# PI 42:8

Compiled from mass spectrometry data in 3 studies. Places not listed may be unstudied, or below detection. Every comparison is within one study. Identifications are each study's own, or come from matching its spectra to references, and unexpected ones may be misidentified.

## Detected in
- cultured cells (Trypanosoma brucei brucei) | 2 studies
- BT-549 cells (Homo sapiens) | 1 study

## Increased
- eleostearic acid (25 µM, 8 h) vs vehicle, both with non-targeting siRNA — human BT-549 breast cancer cells — 1.6x (n=3)
- eleostearic acid (25 µM, 8 h) vs vehicle, both with ACSL1 siRNA — human BT-549 breast cancer cells — 1.6x (n=3)